Title: Smim7 (Small integral membrane protein 7), Mus musculus [Q5RKS2]

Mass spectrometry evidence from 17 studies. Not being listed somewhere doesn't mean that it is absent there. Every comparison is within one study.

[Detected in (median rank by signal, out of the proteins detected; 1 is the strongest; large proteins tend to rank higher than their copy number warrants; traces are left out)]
* cardiac outflow tract  no. 2400 of 6200 (1 study)
* pancreatic islets  no. 3100 of 7200 (2 studies, 2300 to 3900)
* primary neurons  no. 4300 of 9200 (1 study)
* hematopoietic progenitor cells  no. 3700 of 6600 (1 study)
* NIH-3T3 cells  no. 4000 of 6800 (1 study)
* colon epithelial cells  no. 4300 of 7700 (1 study)
* liver  no. 4200 of 7200 (3 studies, 3800 to 5000)
* hepatocytes  no. 4700 of 7700 (2 studies, 4600 to 4900)
* peritoneal macrophages  no. 4500 of 6800 (1 study)
* colon  no. 5300 of 8800 (1 study)
* pancreatic cancer cells  no. 4800 of 7100 (1 study)

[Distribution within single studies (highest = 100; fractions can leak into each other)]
* fractions of 4T1 cells: motile vesicles 100, 2800 g pellet 72, blebbisomes 43, large extracellular vesicles 25, down to small extracellular vesicles 16

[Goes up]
* mouse brain endothelial bEnd.3 cells | 5 uM corticosterone (24 h) vs medium control | 1.8x (n=5)
* pancreatic islets of female mice | beta-cell Vps41 knockout vs floxed control | 2.2x (n=3)

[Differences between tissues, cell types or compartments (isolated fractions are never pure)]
* extracellular vesicles from mouse 4T1 breast cancer cells | MoVes vs small EVs | 7.1x higher (n=3)
* extracellular vesicles from mouse 4T1 breast cancer cells | MoVes vs large EVs | 3.3x higher (n=3)